## Sus scrofa Zinc finger C2HC domain-containing protein 1A (ZC2HC1A)

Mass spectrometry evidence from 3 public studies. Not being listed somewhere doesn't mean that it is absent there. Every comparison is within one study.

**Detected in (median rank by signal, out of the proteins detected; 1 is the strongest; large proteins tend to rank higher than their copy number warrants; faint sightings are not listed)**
caudate nucleus | #2400 of 5100 (1 study)
cerebral cortex | #2400 of 4600 (1 study)
right atrium | #3200 of 5200 (1 study)
left atrium | #3400 of 5200 (1 study)
right ventricle | #3400 of 5000 (1 study)
pancreas | #4100 of 6900 (1 study)